**Sox5 Transcription factor SOX-5 in Mus musculus**

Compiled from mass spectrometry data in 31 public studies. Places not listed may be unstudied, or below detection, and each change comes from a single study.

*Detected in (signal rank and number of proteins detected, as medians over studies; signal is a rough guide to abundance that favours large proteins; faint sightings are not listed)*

  embryonic cerebral cortex [no. 1600 of 6200 (2 studies, 1100 to 2100)]
  neocortex [no. 1500 of 5100 (1 study)]
  astrocytes [no. 3000 of 6200 (1 study)]
  ML-1 cells [no. 3900 of 7000 (1 study)]
  mast cells [no. 3900 of 6600 (1 study)]
  hepatoma cells [no. 4500 of 8600 (1 study)]
  embryo head [no. 4300 of 7400 (1 study)]
  glomeruli [no. 5000 of 9700 (1 study)]
  Th17 cells [no. 4000 of 6000 (1 study)]
  liver [no. 4300 of 6600 (5 studies, 2600 to 6400)]
  B16-F10 cells [no. 4600 of 7400 (1 study)]
  cerebral cortex [no. 4300 of 6300 (1 study)]
  spleen [no. 5100 of 8300 (1 study)]
  hippocampal neurons [no. 5200 of 8000 (1 study)]
  somites [no. 5200 of 7800 (1 study)]
  spinal cord stem cell cultures [no. 5300 of 7700 (1 study)]
  brain [no. 6100 of 9700 (2 studies, 5900 to 6200)]
  primary neurons [no. 6000 of 9200 (1 study)]
  lung [no. 6500 of 9700 (1 study)]
  kidney [no. 7400 of 11000 (1 study)]

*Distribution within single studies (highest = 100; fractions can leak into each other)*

  fractions of neural stem cells: nucleus 100, whole 49, cytosol 39

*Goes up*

  sorted male germ cells from mouse testis | round spermatids vs late diplotene spermatocytes | quantified only in Round spermatids (n=3)

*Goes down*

  primary cortical neurons cultured from E16.5 C57BL/6 mouse embryos | NMDA-induced chemical LTD vs untreated | 1.4× (n=4)
  cultured primary mouse mast cells | IL-4 and IL-33 vs untreated | 1.5× (n=4)
  cultured primary mouse mast cells | IgE, IL-4 and IL-33 vs untreated | 1.6× (n=4)
  neocortex lysate of CD-1 mice | P0 vs E17 | 1.8× (n=3)
  primary hepatocytes isolated from liver of adult male C57BL/6NTac mice and 2D-cultured vs liver of adult male C57BL/6NTac mice | 24 h 2D culture of primary hepatocytes vs whole liver | quantified only in Liver (n=8)

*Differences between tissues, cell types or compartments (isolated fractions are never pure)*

  mouse neural stem cells | nucleus vs whole cell input | 2× higher (n=4)
  mouse neural stem cells | nucleus vs cytosol | 2.5× higher (n=4)

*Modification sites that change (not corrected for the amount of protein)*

  S21 phosphorylation (P35710): mouse 3T3-L1 adipocytes differentiated in culture | dexamethasone vs untreated, both insulin-stimulated | 2.5× higher (n=4)
  S21 phosphorylation (P35710): ULK1/ULK2 double knockout mouse embryonic fibroblasts | HBSS starvation (1 h) vs fed DMEM, in ULK1-re-expressing cells | 1.6× lower (n=5)
  S21 phosphorylation (P35710): quiescent primary lung fibroblasts from mice, grown to confluence in culture | 32 °C vs 37 °C, both in 350 mOsm/l medium | 1.4× higher (n=2)
  S414 phosphorylation (P35710): 3T3-L1 adipocytes differentiated in culture from fibroblasts | insulin stimulation vs no insulin, both untreated | 2× higher (n=4)
  S414 phosphorylation (P35710): mouse 3T3-L1 adipocytes differentiated in culture | insulin (100 nM, 10 min) vs no insulin, in control cells | 2.3× higher (n=6)
  S414 phosphorylation (P35710): mouse 3T3-L1 adipocytes differentiated in culture | chronic insulin vs untreated, both insulin-stimulated | 2.7× lower (n=4)
  S414 phosphorylation (P35710): mouse 3T3-L1 adipocytes differentiated in culture | TNF vs untreated, both insulin-stimulated | 2.5× lower (n=4)
  S414 phosphorylation (P35710): ULK1/ULK2 double knockout mouse embryonic fibroblasts | HBSS starvation (1 h) vs fed DMEM, in ULK1-re-expressing cells | 2.1× lower (n=5)
  S439 phosphorylation (P35710): 3T3-L1 adipocytes differentiated in culture from fibroblasts | BCNU and auranofin (2 h) vs untreated, both stimulated with insulin | 1.6× higher (n=4)
  S439 phosphorylation (P35710): 3T3-L1 adipocytes differentiated in culture from fibroblasts | insulin stimulation vs no insulin, both untreated | 3.5× higher (n=4)
  S439 phosphorylation (P35710): mouse 3T3-L1 adipocytes differentiated in culture | chronic insulin vs untreated, both insulin-stimulated | 6.2× lower (n=4)
  S439 phosphorylation (P35710): ULK1/ULK2 double knockout mouse embryonic fibroblasts | HBSS starvation (1 h) vs fed DMEM, in ULK1-re-expressing cells | 2.5× lower (n=5)
  T131 phosphorylation (P35710): mouse 3T3-L1 adipocytes differentiated in culture | dexamethasone vs untreated, both unstimulated | 2.4× lower (n=4)
  T413 phosphorylation (P35710): mouse 3T3-L1 adipocytes differentiated in culture | insulin (100 nM, 10 min) vs no insulin, in MPQ-treated cells | 2.5× higher (n=4)
  T413 phosphorylation (P35710): mouse 3T3-L1 adipocytes differentiated in culture | chronic insulin vs untreated, both insulin-stimulated | 1.8× lower (n=4)